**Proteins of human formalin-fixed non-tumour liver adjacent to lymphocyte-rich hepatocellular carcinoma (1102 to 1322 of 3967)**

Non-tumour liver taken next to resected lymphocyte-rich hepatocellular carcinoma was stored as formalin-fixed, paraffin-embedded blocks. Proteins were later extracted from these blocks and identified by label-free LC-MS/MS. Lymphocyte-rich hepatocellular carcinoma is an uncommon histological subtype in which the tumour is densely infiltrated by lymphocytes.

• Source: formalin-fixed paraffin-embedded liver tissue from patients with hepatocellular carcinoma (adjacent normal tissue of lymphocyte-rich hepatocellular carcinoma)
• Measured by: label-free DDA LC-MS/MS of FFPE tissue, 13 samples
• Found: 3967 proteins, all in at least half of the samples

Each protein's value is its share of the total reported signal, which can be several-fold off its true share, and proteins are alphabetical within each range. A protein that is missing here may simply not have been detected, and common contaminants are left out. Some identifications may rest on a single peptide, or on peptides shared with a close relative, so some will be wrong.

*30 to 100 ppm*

| Gene | Name |
| --- | --- |
| AADAT | Kynurenine/alpha-aminoadipate aminotransferase, mitochondrial |
| ACAD9 | Complex I assembly factor ACAD9, mitochondrial |
| ACP2 | Lysosomal acid phosphatase |
| ACSM2A | Acyl-coenzyme A synthetase ACSM2A, mitochondrial |
| ACTR1A | Alpha-centractin |
| ADHFE1 | Hydroxyacid-oxoacid transhydrogenase, mitochondrial |
| AGPS | Alkyldihydroxyacetonephosphate synthase, peroxisomal |
| AGRN | Agrin |
| AKR1B1 | Aldo-keto reductase family 1 member B1 |
| ALDH16A1 | Aldehyde dehydrogenase family 16 member A1 |
| ALDH18A1 | Delta-1-pyrroline-5-carboxylate synthase |
| AMPD2 | AMP deaminase 2 |
| AMT | Aminomethyltransferase, mitochondrial |
| AP1G1 | AP-1 complex subunit gamma-1 |
| AP1M1 | AP-1 complex subunit mu-1 |
| AP2B1 | AP-2 complex subunit beta |
| AP2S1 | AP-2 complex subunit sigma |
| ARCN1 | Coatomer subunit delta |
| ARL1 | ADP-ribosylation factor-like protein 1 |
| ARL8B | ADP-ribosylation factor-like protein 8B |
| ARSL | Arylsulfatase L |
| ATP1B1 | Sodium/potassium-transporting ATPase subunit beta-1 |
| ATP5MF | ATP synthase F(0) complex subunit f, mitochondrial |
| ATP5PF | ATP synthase peripheral stalk subunit F6, mitochondrial |
| AUH | Methylglutaconyl-CoA hydratase, mitochondrial |
| BOK | Bcl-2-related ovarian killer protein |
| BPNT1 | 3'(2'),5'-bisphosphate nucleotidase 1 |
| BUB3 | Mitotic checkpoint protein BUB3 |
| BZW1 | eIF5-mimic protein 2 |
| C1QBP | Complement component 1 Q subcomponent-binding protein, mitochondrial |
| CBR4 | 3-oxoacyl-[acyl-carrier-protein] reductase |
| CD44 | CD44 antigen |
| CDK5RAP3 | CDK5 regulatory subunit-associated protein 3 |
| CHCHD3 | MICOS complex subunit MIC19 |
| CKAP4 | Cytoskeleton-associated protein 4 |
| COPE | Coatomer subunit epsilon |
| COQ8A | Atypical kinase COQ8A, mitochondrial |
| CPNE1 | Copine-1 |
| CPSF6 | Cleavage and polyadenylation specificity factor subunit 6 |
| CTSA | Lysosomal protective protein |
| CTTN | Src substrate cortactin |
| CYB5B | Cytochrome b5 type B |
| DERA | Deoxyribose-phosphate aldolase |
| DHTKD1 | 2-oxoadipate dehydrogenase complex component E1 |
| DIAPH1 | Protein diaphanous homolog 1 |
| DNM2 | Dynamin-2 |
| DPM1 | Dolichol-phosphate mannosyltransferase subunit 1 |
| DPYD | Dihydropyrimidine dehydrogenase [NADP(+)] |
| DTYMK | Thymidylate kinase |
| DUSP23 | Dual specificity protein phosphatase 23 |
| EDF1 | Endothelial differentiation-related factor 1 |
| EEFSEC | Selenocysteine-specific elongation factor |
| EFHD2 | EF-hand domain-containing protein D2 |
| EHD1 | EH domain-containing protein 1 |
| EIF1AX | Eukaryotic translation initiation factor 1A, X-chromosomal |
| EIF3D | Eukaryotic translation initiation factor 3 subunit D |
| EIF3E | Eukaryotic translation initiation factor 3 subunit E |
| EIF3F | Eukaryotic translation initiation factor 3 subunit F |
| EIF4G1 | Eukaryotic translation initiation factor 4 gamma 1 |
| EIF4H | Eukaryotic translation initiation factor 4H |
| EIF6 | Eukaryotic translation initiation factor 6 |
| EPX | Eosinophil peroxidase |
| ERG28 | Ergosterol biosynthetic protein 28 homolog |
| ETHE1 | Persulfide dioxygenase ETHE1, mitochondrial |
| F9 | Coagulation factor IX |
| FARSB | Phenylalanine--tRNA ligase beta subunit |
| FBLN1 | Fibulin-1 |
| FCGBP | IgGFc-binding protein |
| FERMT2 | Fermitin family homolog 2 |
| FGGY | FGGY carbohydrate kinase domain-containing protein |
| FKBP1A | Peptidyl-prolyl cis-trans isomerase FKBP1A |
| FKBP2 | Peptidyl-prolyl cis-trans isomerase FKBP2 |
| FXR1 | RNA-binding protein FXR1 |
| G3BP1 | Ras GTPase-activating protein-binding protein 1 |
| GART | Trifunctional purine biosynthetic protein adenosine-3 |
| GBP1 | Guanylate-binding protein 1 |
| GET3 | ATPase GET3 |
| GIMAP4 | GTPase IMAP family member 4 |
| GPX3 | Glutathione peroxidase 3 |
| GRPEL1 | GrpE protein homolog 1, mitochondrial |
| GSN | Gelsolin |
| HACL1 | 2-hydroxyacyl-CoA lyase 1 |
| HEXA | Beta-hexosaminidase subunit alpha |
| HINT2 | Adenosine 5'-monophosphoramidase HINT2 |
| HK3 | Hexokinase-3 |
| HLA-B | HLA class I histocompatibility antigen, B alpha chain |
| HMGB3 | High mobility group protein B3 |
| HMOX1 | Heme oxygenase 1 |
| HNRNPAB | Heterogeneous nuclear ribonucleoprotein A/B |
| HNRNPL | Heterogeneous nuclear ribonucleoprotein L |
| HNRNPUL1 | Heterogeneous nuclear ribonucleoprotein U-like protein 1 |
| HPGD | 15-hydroxyprostaglandin dehydrogenase [NAD(+)] |
| HSD17B2 | 17-beta-hydroxysteroid dehydrogenase type 2 |
| HTATIP2 | Protein HTATIP2 |
| IBA57 | Iron-sulfur cluster assembly factor IBA57, mitochondrial |
| IDH3A | Isocitrate dehydrogenase [NAD] subunit alpha, mitochondrial |
| IGF2BP3 | Insulin-like growth factor 2 mRNA-binding protein 3 |
| IGHV6-1 | Immunoglobulin heavy variable 6-1 |
| IGLL5 | Immunoglobulin lambda-like polypeptide 5 |
| ILK | Scaffold protein ILK |
| ILVBL | 2-hydroxyacyl-CoA lyase 2 |
| IPO9 | Importin-9 |
| IRS2 | Insulin receptor substrate 2 |
| JUP | Junction plakoglobin |
| KCTD12 | BTB/POZ domain-containing protein KCTD12 |
| KPNA6 | Importin subunit alpha-7 |
| KRT19 | Keratin, type I cytoskeletal 19 |
| LGALS3BP | Galectin-3-binding protein |
| LGALS8 | Galectin-8 |
| LIMA1 | LIM domain and actin-binding protein 1 |
| LUC7L2 | Putative RNA-binding protein Luc7-like 2 |
| LYN | Tyrosine-protein kinase Lyn |
| MACROD1 | ADP-ribose glycohydrolase MACROD1 |
| MAGOHB | Protein mago nashi homolog 2 |
| MAP2K1 | Dual specificity mitogen-activated protein kinase kinase 1 |
| MCEE | Methylmalonyl-CoA epimerase, mitochondrial |
| ME2 | NAD-dependent malic enzyme, mitochondrial |
| MIF | Macrophage migration inhibitory factor |
| MMAA | Methylmalonic aciduria type A protein, mitochondrial |
| MMAB | Corrinoid adenosyltransferase MMAB |
| MOV10 | Helicase MOV-10 |
| MPC2 | Mitochondrial pyruvate carrier 2 |
| MVD | Diphosphomevalonate decarboxylase |
| NANS | N-acetylneuraminate-9-phosphate synthase |
| NARS1 | Asparagine--tRNA ligase, cytoplasmic |
| NDUFA4 | Cytochrome c oxidase subunit NDUFA4 |
| NDUFA8 | NADH dehydrogenase [ubiquinone] 1 alpha subcomplex subunit 8 |
| NDUFB9 | NADH dehydrogenase [ubiquinone] 1 beta subcomplex subunit 9 |
| NHERF1 | Na(+)/H(+) exchange regulatory cofactor NHE-RF1 |
| NIBAN2 | Protein Niban 2 |
| NID1 | Nidogen-1 |
| NME3 | Nucleoside diphosphate kinase 3 |
| NSFL1C | NSFL1 cofactor p47 |
| NUDT5 | ADP-sugar pyrophosphatase |
| NUP54 | Nucleoporin p54 |
| OCIAD2 | OCIA domain-containing protein 2 |
| OSBP | Oxysterol-binding protein 1 |
| OSTF1 | Osteoclast-stimulating factor 1 |
| PDXK | Pyridoxal kinase |
| PEPD | Xaa-Pro dipeptidase |
| PGM3 | Phosphoacetylglucosamine mutase |
| PHKA2 | Phosphorylase b kinase regulatory subunit alpha, liver isoform |
| PHKB | Phosphorylase b kinase regulatory subunit beta |
| PICALM | Phosphatidylinositol-binding clathrin assembly protein |
| PIK3CA | Phosphatidylinositol 4,5-bisphosphate 3-kinase catalytic subunit alpha isoform |
| PITPNB | Phosphatidylinositol transfer protein beta isoform |
| PMPCB | Mitochondrial-processing peptidase subunit beta |
| POLDIP2 | Polymerase delta-interacting protein 2 |
| PPM1F | Protein phosphatase 1F |
| PPP1CC | Serine/threonine-protein phosphatase PP1-gamma catalytic subunit |
| PRG2 | Bone marrow proteoglycan |
| PRPF8 | Pre-mRNA-processing-splicing factor 8 |
| PRTN3 | Myeloblastin |
| PRXL2A | Peroxiredoxin-like 2A |
| PSMB2 | Proteasome subunit beta type-2 |
| PSMB7 | Proteasome subunit beta type-7 |
| PSMC3 | 26S proteasome regulatory subunit 6A |
| PSMC4 | 26S proteasome regulatory subunit 6B |
| PSMC6 | 26S proteasome regulatory subunit 10B |
| PSMD1 | 26S proteasome non-ATPase regulatory subunit 1 |
| PSMD12 | 26S proteasome non-ATPase regulatory subunit 12 |
| PSMD13 | 26S proteasome non-ATPase regulatory subunit 13 |
| PSMD14 | 26S proteasome non-ATPase regulatory subunit 14 |
| PURA | Transcriptional activator protein Pur-alpha |
| QNG1 | Queuosine 5'-phosphate N-glycosylase/hydrolase |
| RAB1B | Ras-related protein Rab-1B |
| RAD23B | UV excision repair protein RAD23 homolog B |
| RBP4 | Retinol-binding protein 4 |
| RO60 | RNA-binding protein RO60 |
| RPL18A | Large ribosomal subunit protein eL20 |
| RPS7 | Small ribosomal subunit protein eS7 |
| RTN3 | Reticulon-3 |
| RUVBL1 | RuvB-like 1 |
| SAR1B | Small COPII coat GTPase SAR1B |
| SARNP | SAP domain-containing ribonucleoprotein |
| SAT2 | Thialysine N-epsilon-acetyltransferase |
| SCRN2 | Secernin-2 |
| SDSL | Serine dehydratase-like |
| SEC24C | Protein transport protein Sec24C |
| SEPHS2 | Selenide, water dikinase 2 |
| SEPSECS | O-phosphoseryl-tRNA(Sec) selenium transferase |
| SERBP1 | SERPINE1 mRNA-binding protein 1 |
| SHPK | Sedoheptulokinase |
| SLC2A2 | Solute carrier family 2, facilitated glucose transporter member 2 |
| SLCO1B3 | Solute carrier organic anion transporter family member 1B3 |
| SNRPA | U1 small nuclear ribonucleoprotein A |
| SNRPD2 | Small nuclear ribonucleoprotein Sm D2 |
| SRP14 | Signal recognition particle 14 kDa protein |
| SSB | Lupus La protein |
| STAB1 | Stabilin-1 |
| STAU1 | Double-stranded RNA-binding protein Staufen homolog 1 |
| STIP1 | Stress-induced-phosphoprotein 1 |
| SUGT1 | Protein SGT1 homolog |
| TBC1D24 | TBC1 domain family member 24 |
| TBL2 | Transducin beta-like protein 2 |
| TECR | Very-long-chain enoyl-CoA reductase |
| THNSL1 | Threonine synthase-like 1 |
| THOC3 | THO complex subunit 3 |
| TINAGL1 | Tubulointerstitial nephritis antigen-like |
| TMED2 | Transmembrane emp24 domain-containing protein 2 |
| TMEM109 | Voltage-gated monoatomic cation channel TMEM109 |
| TOLLIP | Toll-interacting protein |
| TOP1 | DNA topoisomerase 1 |
| TPM1 | Tropomyosin alpha-1 chain |
| TPT1 | Translationally-controlled tumor protein |
| TSN | Translin |
| TTLL12 | Tubulin--tyrosine ligase-like protein 12 |
| TWF1 | Twinfilin-1 |
| TXNL1 | Thioredoxin-like protein 1 |
| TXNRD1 | Thioredoxin reductase 1, cytoplasmic |
| UAP1 | UDP-N-acetylhexosamine pyrophosphorylase |
| UBE2D3 | Ubiquitin-conjugating enzyme E2 D3 |
| UBE2K | Ubiquitin-conjugating enzyme E2 K |
| UFC1 | Ubiquitin-fold modifier-conjugating enzyme 1 |
| UGGT1 | UDP-glucose:glycoprotein glucosyltransferase 1 |
| VAPB | Vesicle-associated membrane protein-associated protein B/C |
| VPS18 | Vacuolar protein sorting-associated protein 18 homolog |
| VPS33B | Vacuolar protein sorting-associated protein 33B |
| VPS4B | Vacuolar protein sorting-associated protein 4B |
| XPO1 | Exportin-1 |
| YARS1 | Tyrosine--tRNA ligase, cytoplasmic |